Dusp22 – Dual specificity phosphatase 22 in Rattus norvegicus

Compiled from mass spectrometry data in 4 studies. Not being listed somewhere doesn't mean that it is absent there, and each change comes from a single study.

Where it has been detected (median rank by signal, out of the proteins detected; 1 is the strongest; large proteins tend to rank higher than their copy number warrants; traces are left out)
* spinal cord  rank 3300 of 6700 (2 studies, 3100 to 3400)

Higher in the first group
* 3D spheroid culture vs 2D monolayer culture — primary cells from DMBA-induced mammary tumours of female Wistar rats, expanded in culture — 2× (n=5)

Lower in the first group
* thapsigargin 200 nM (24 h) vs untreated — rat INS-1E insulinoma cells — 1.5× (n=2)
* cryoapplication spinal cord injury site vs intact (15 h) — spinal cord of adult Sprague-Dawley rats — 1.6× (n=2)